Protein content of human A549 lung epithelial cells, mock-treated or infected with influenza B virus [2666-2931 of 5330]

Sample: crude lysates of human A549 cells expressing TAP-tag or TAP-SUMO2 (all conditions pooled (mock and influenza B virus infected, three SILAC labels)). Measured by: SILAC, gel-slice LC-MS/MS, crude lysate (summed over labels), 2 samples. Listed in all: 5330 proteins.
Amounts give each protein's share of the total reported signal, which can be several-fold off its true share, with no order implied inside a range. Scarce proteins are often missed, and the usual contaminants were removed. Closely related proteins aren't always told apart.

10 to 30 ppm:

| gene name | description |
| --- | --- |
| AAGAB | Alpha- and gamma-adaptin-binding protein p34 |
| ABHD11 | sn-1-specific diacylglycerol lipase ABHD11 |
| ACSL4 | Long-chain-fatty-acid--CoA ligase 4 |
| AFG2A | ATPase family gene 2 protein homolog A |
| AK4 | Adenylate kinase 4, mitochondrial |
| AKT1S1 | Proline-rich AKT1 substrate 1 |
| ALDH4A1 | Delta-1-pyrroline-5-carboxylate dehydrogenase, mitochondrial |
| ALG13 | UDP-N-acetylglucosamine transferase subunit ALG13 |
| ALKBH5 | RNA demethylase ALKBH5 |
| AP3S1 | AP-3 complex subunit sigma-1 |
| APOBEC3C | DNA dC->dU-editing enzyme APOBEC-3C |
| APPL2 | DCC-interacting protein 13-beta |
| ARID1A | AT-rich interactive domain-containing protein 1A |
| ARMT1 | Damage-control phosphatase ARMT1 |
| ASCC2 | Activating signal cointegrator 1 complex subunit 2 |
| ATM | Serine-protein kinase ATM |
| ATP6V0A1 | V-type proton ATPase 116 kDa subunit a 1 |
| ATP6V1H | V-type proton ATPase subunit H |
| ATPAF2 | ATP synthase mitochondrial F1 complex assembly factor 2 |
| BABAM2 | BRISC and BRCA1-A complex member 2 |
| BCAR1 | Breast cancer anti-estrogen resistance protein 1 |
| BCL2L2 | Bcl-2-like protein 2 |
| BICD2 | Protein bicaudal D homolog 2 |
| BNIP1 | Vesicle transport protein SEC20 |
| BPTF | Nucleosome-remodeling factor subunit BPTF |
| C11orf54 | Ester hydrolase C11orf54 |
| C8orf82 | UPF0598 protein C8orf82 |
| CA8 | Carbonic anhydrase-related protein |
| CAMSAP1 | Calmodulin-regulated spectrin-associated protein 1 |
| CARS2 | Probable cysteine--tRNA ligase, mitochondrial |
| CASTOR2 | Cytosolic arginine sensor for mTORC1 subunit 2 |
| CC2D1A | Coiled-coil and C2 domain-containing protein 1A |
| CCDC12 | Coiled-coil domain-containing protein 12 |
| CCDC97 | Coiled-coil domain-containing protein 97 |
| CCNB1 | G2/mitotic-specific cyclin-B1 |
| CDC123 | Translation initiation factor eIF2 assembly protein |
| CDIPT | CDP-diacylglycerol--inositol 3-phosphatidyltransferase |
| CDK5RAP3 | CDK5 regulatory subunit-associated protein 3 |
| CHAF1A | Chromatin assembly factor 1 subunit A |
| CHAMP1 | Chromosome alignment-maintaining phosphoprotein 1 |
| CHCHD2/CHCHD2P9 | Coiled-coil-helix-coiled-coil-helix domain-containing protein 2 |
| CHD3 | Chromodomain-helicase-DNA-binding protein 3 |
| CHTOP | Chromatin target of PRMT1 protein |
| CLMN | Calmin |
| CLPTM1L | Lipid scramblase CLPTM1L |
| CMIP | C-Maf-inducing protein |
| CMTR1 | Cap-specific mRNA (nucleoside-2'-O-)-methyltransferase 1 |
| CNOT3 | CCR4-NOT transcription complex subunit 3 |
| COG5 | Conserved oligomeric Golgi complex subunit 5 |
| COL12A1 | Collagen alpha-1(XII) chain |
| COQ9 | Ubiquinone biosynthesis protein COQ9, mitochondrial |
| COX11 | Cytochrome c oxidase assembly protein COX11, mitochondrial |
| CRNKL1 | Crooked neck-like protein 1 |
| CRTAP | Cartilage-associated protein |
| CTDP1 | RNA polymerase II subunit A C-terminal domain phosphatase |
| CTSL | Procathepsin L |
| CYCS | Cytochrome c |
| CZIB | CXXC motif containing zinc binding protein |
| DCAF1 | DDB1- and CUL4-associated factor 1 |
| DCTD | Deoxycytidylate deaminase |
| DCUN1D5 | DCN1-like protein 5 |
| DDAH2 | Putative hydrolase DDAH2 |
| DECR2 | Peroxisomal 2,4-dienoyl-CoA reductase [(3E)-enoyl-CoA-producing] |
| DHRS4 | Dehydrogenase/reductase SDR family member 4 |
| DIAPH2 | Protein diaphanous homolog 2 |
| DLG1 | Disks large homolog 1 |
| DLG5 | Disks large homolog 5 |
| DOCK1 | Dedicator of cytokinesis protein 1 |
| DRAP1 | Dr1-associated corepressor |
| ECE1 | Endothelin-converting enzyme 1 |
| EIF4E2 | Eukaryotic translation initiation factor 4E type 2 |
| ELOVL1 | Very long chain fatty acid elongase 1 |
| EMC8 | ER membrane protein complex subunit 8 |
| EP400 | E1A-binding protein p400 |
| EXOC6 | Exocyst complex component 6 |
| FAM118B | Protein FAM118B |
| FAM184B | Protein FAM184B |
| FAM3C | Protein FAM3C |
| FBXL18 | F-box/LRR-repeat protein 18 |
| FGF2 | Fibroblast growth factor 2 |
| FKBP11 | Peptidyl-prolyl cis-trans isomerase FKBP11 |
| FKBP8 | Peptidyl-prolyl cis-trans isomerase FKBP8 |
| FLAD1 | FAD synthase |
| FNDC3B | Fibronectin type III domain-containing protein 3B |
| FNTB | Protein farnesyltransferase subunit beta |
| FOXK1 | Forkhead box protein K1 |
| GAK | Cyclin-G-associated kinase |
| GBA1 | Lysosomal acid glucosylceramidase |
| GCC2 | GRIP and coiled-coil domain-containing protein 2 |
| GEMIN7 | Gem-associated protein 7 |
| GID8 | Glucose-induced degradation protein 8 homolog |
| GMPR2 | GMP reductase 2 |
| GOLGA1 | Golgin subfamily A member 1 |
| GOPC | Golgi-associated PDZ and coiled-coil motif-containing protein |
| GRIPAP1 | GRIP1-associated protein 1 |
| GSK3B | Glycogen synthase kinase-3 beta |
| GTF3C2 | General transcription factor 3C polypeptide 2 |
| HDAC6 | Protein deacetylase HDAC6 |
| HDHD5 | Haloacid dehalogenase-like hydrolase domain-containing 5 |
| HEATR6 | HEAT repeat-containing protein 6 |
| HOOK3 | Protein Hook homolog 3 |
| HS1BP3 | HCLS1-binding protein 3 |
| IBTK | Inhibitor of Bruton tyrosine kinase |
| INPP4B | Inositol polyphosphate 4-phosphatase type II |
| IRF3 | Interferon regulatory factor 3 |
| IWS1 | Protein IWS1 homolog |
| JAK1 | Tyrosine-protein kinase JAK1 |
| JPT1 | Jupiter microtubule associated homolog 1 |
| KLC2 | Kinesin light chain 2 |
| KNOP1 | Lysine-rich nucleolar protein 1 |
| LARS2 | Leucine--tRNA ligase, mitochondrial |
| LGALS3BP | Galectin-3-binding protein |
| LLGL2 | LLGL scribble cell polarity complex component 2 |
| LRPAP1 | Alpha-2-macroglobulin receptor-associated protein |
| LSM12 | Protein LSM12 |
| LZIC | Protein LZIC |
| M6PR | Cation-dependent mannose-6-phosphate receptor |
| MAK16 | Protein MAK16 homolog |
| MAN2A1 | Alpha-mannosidase 2 |
| MAPK3 | Mitogen-activated protein kinase 3 |
| MBLAC2 | Acyl-coenzyme A thioesterase MBLAC2 |
| MET | Hepatocyte growth factor receptor |
| METTL13 | eEF1A lysine and N-terminal methyltransferase |
| MGST3 | Glutathione S-transferase 3, mitochondrial |
| MIPEP | Mitochondrial intermediate peptidase |
| MMAB | Corrinoid adenosyltransferase MMAB |
| MPDZ | Multiple PDZ domain protein |
| MRPL22 | Large ribosomal subunit protein uL22m |
| MRPS11 | Small ribosomal subunit protein uS11m |
| MRPS17 | Small ribosomal subunit protein uS17m |
| MRPS24 | Small ribosomal subunit protein uS3m |
| MSRA | Mitochondrial peptide methionine sulfoxide reductase |
| NBEA | Neurobeachin |
| NBN | Nibrin |
| NCBP3 | Nuclear cap-binding protein subunit 3 |
| NDUFAF2 | NADH dehydrogenase [ubiquinone] 1 alpha subcomplex assembly factor 2 |
| NDUFAF4 | NADH dehydrogenase [ubiquinone] 1 alpha subcomplex assembly factor 4 |
| NFS1 | Cysteine desulfurase |
| NFU1 | NFU1 iron-sulfur cluster scaffold homolog, mitochondrial |
| NIF3L1 | NIF3-like protein 1 |
| NME4 | Nucleoside diphosphate kinase, mitochondrial |
| NPC2 | NPC intracellular cholesterol transporter 2 |
| NRP1 | Neuropilin-1 |
| NUDT8 | Mitochondrial coenzyme A diphosphatase NUDT8 |
| NUP35 | Nucleoporin NUP35 |
| NUP54 | Nucleoporin p54 |
| OSBPL9 | Oxysterol-binding protein-related protein 9 |
| OXA1L | Mitochondrial inner membrane protein OXA1L |
| P4HA1 | Prolyl 4-hydroxylase subunit alpha-1 |
| PALS2 | Protein PALS2 |
| PCDHB6 | Protocadherin beta-6 |
| PCF11 | Pre-mRNA cleavage complex 2 protein Pcf11 |
| PDPR | Pyruvate dehydrogenase phosphatase regulatory subunit, mitochondrial |
| PDRG1 | p53 and DNA damage-regulated protein 1 |
| PEX11B | Peroxisomal membrane protein 11B |
| PEX19 | Peroxisomal biogenesis factor 19 |
| PFKFB3 | 6-phosphofructo-2-kinase/fructose-2,6-bisphosphatase 3 |
| PHF6 | PHD finger protein 6 |
| PM20D2 | Xaa-Arg dipeptidase |
| PNKP | Bifunctional polynucleotide phosphatase/kinase |
| PODXL | Podocalyxin |
| POLA2 | DNA polymerase alpha subunit B |
| PPP4R3B | Serine/threonine-protein phosphatase 4 regulatory subunit 3B |
| PPT1 | Palmitoyl-protein thioesterase 1 |
| PRAF2 | PRA1 family protein 2 |
| PREB | Guanine nucleotide-exchange factor SEC12 |
| PRKAB1 | 5'-AMP-activated protein kinase subunit beta-1 |
| PROCR | Endothelial protein C receptor |
| PSMG2 | Proteasome assembly chaperone 2 |
| PTGFRN | Prostaglandin F2 receptor negative regulator |
| PTP4A2 | Protein tyrosine phosphatase type IVA 2 |
| PTPRF | Receptor-type tyrosine-protein phosphatase F |
| PTPRJ | Receptor-type tyrosine-protein phosphatase eta |
| PUDP | Pseudouridine-5'-phosphatase |
| PURA | Transcriptional activator protein Pur-alpha |
| PURB | Transcriptional regulator protein Pur-beta |
| QSOX2 | Sulfhydryl oxidase 2 |
| RAB11FIP1 | Rab11 family-interacting protein 1 |
| RAB3D | Ras-related protein Rab-3D |
| RASA1 | Ras GTPase-activating protein 1 |
| RBM22 | Pre-mRNA-splicing factor RBM22 |
| RCL1 | RNA 3'-terminal phosphate cyclase-like protein |
| RDH14 | Retinol dehydrogenase 14 |
| RER1 | Protein RER1 |
| RFK | Riboflavin kinase |
| RIMOC1 | RAB7A-interacting MON1-CCZ1 complex subunit 1 |
| RIN1 | Ras and Rab interactor 1 |
| RNASEH2C | Ribonuclease H2 subunit C |
| ROCK1 | Rho-associated protein kinase 1 |
| RTF1 | RNA polymerase-associated protein RTF1 homolog |
| RWDD1 | RWD domain-containing protein 1 |
| SACM1L | Phosphatidylinositol-3-phosphatase SAC1 |
| SCAF11 | Protein SCAF11 |
| SCARB2 | Lysosome membrane protein 2 |
| SEC24D | Protein transport protein Sec24D |
| SEMA3F | Semaphorin-3F |
| SETD3 | Actin-histidine N-methyltransferase |
| SH3GL1 | Endophilin-A2 |
| SLC25A15 | Mitochondrial ornithine transporter 1 |
| SLC25A4 | ADP/ATP translocase 1 |
| SLC7A1 | High affinity cationic amino acid transporter 1 |
| SNAP23 | Synaptosomal-associated protein 23 |
| SNAP29 | Synaptosomal-associated protein 29 |
| SNTB2 | Beta-2-syntrophin |
| SPART | Spartin |
| SPC24 | Kinetochore protein Spc24 |
| SPG21 | Maspardin |
| SPRYD4 | SPRY domain-containing protein 4 |
| SRA1 | Steroid receptor RNA activator 1 |
| SRGAP2/SRGAP2B/SRGAP2C | SLIT-ROBO Rho GTPase-activating protein 2 |
| SRPK2 | SRSF protein kinase 2 |
| SSU72 | RNA polymerase II subunit A C-terminal domain phosphatase SSU72 |
| STAT5B | Signal transducer and activator of transcription 5B |
| STK10 | Serine/threonine-protein kinase 10 |
| STX7 | Syntaxin-7 |
| STXBP3 | Syntaxin-binding protein 3 |
| SVIL | Supervillin |
| TACC1 | Transforming acidic coiled-coil-containing protein 1 |
| TACC2 | Transforming acidic coiled-coil-containing protein 2 |
| TASOR | Protein TASOR |
| TBC1D2 | TBC1 domain family member 2A |
| TBK1 | Serine/threonine-protein kinase TBK1 |
| TCF25 | Ribosome quality control complex subunit TCF25 |
| TIMM29 | Mitochondrial import inner membrane translocase subunit Tim29 |
| TM9SF2 | Transmembrane 9 superfamily member 2 |
| TMA16 | Translation machinery-associated protein 16 |
| TMED5 | Transmembrane emp24 domain-containing protein 5 |
| TMEM245 | Transmembrane protein 245 |
| TMEM41B | Transmembrane protein 41B |
| TMEM70 | Transmembrane protein 70, mitochondrial |
| TMEM97 | Sigma intracellular receptor 2 |
| TMTC3 | Protein O-mannosyl-transferase TMTC3 |
| TNFAIP8 | Tumor necrosis factor alpha-induced protein 8 |
| TP53BP2 | Apoptosis-stimulating of p53 protein 2 |
| TPRKB | EKC/KEOPS complex subunit TPRKB |
| TRAPPC4 | Trafficking protein particle complex subunit 4 |
| TRAPPC5 | Trafficking protein particle complex subunit 5 |
| TRIM59 | Tripartite motif-containing protein 59 |
| TSPAN14 | Tetraspanin-14 |
| UBE2C | Ubiquitin-conjugating enzyme E2 C |
| UBE2G1 | Ubiquitin-conjugating enzyme E2 G1 |
| UBE2H | Ubiquitin-conjugating enzyme E2 H |
| UBE2R2 | Ubiquitin-conjugating enzyme E2 R2 |
| UBE4A | Ubiquitin conjugation factor E4 A |
| UBE4B | Ubiquitin conjugation factor E4 B |
| UBR2 | E3 ubiquitin-protein ligase UBR2 |
| UROD | Uroporphyrinogen decarboxylase |
| VKORC1L1 | Vitamin K epoxide reductase complex subunit 1-like protein 1 |
| VPS18 | Vacuolar protein sorting-associated protein 18 homolog |
| VPS25 | Vacuolar protein-sorting-associated protein 25 |
| WASF2 | Actin-binding protein WASF2 |
| WASL | Actin nucleation-promoting factor WASL |
| WBP2 | WW domain-binding protein 2 |
| WDR55 | WD repeat-containing protein 55 |
| WDR62 | WD repeat-containing protein 62 |
| XPC | DNA repair protein complementing XP-C cells |
| XRN1 | 5'-3' exoribonuclease 1 |
| YTHDC1 | YTH domain-containing protein 1 |
| YTHDF2 | YTH domain-containing family protein 2 |
| YY1 | Transcriptional repressor protein YY1 |
| ZC3H13 | Zinc finger CCCH domain-containing protein 13 |
| ZC3H18 | Zinc finger CCCH domain-containing protein 18 |
| ZC3HAV1L | Zinc finger CCCH-type antiviral protein 1-like |
| ZFYVE16 | Zinc finger FYVE domain-containing protein 16 |
| ZNF318 | Zinc finger protein 318 |
| ZNRD2 | Protein ZNRD2 |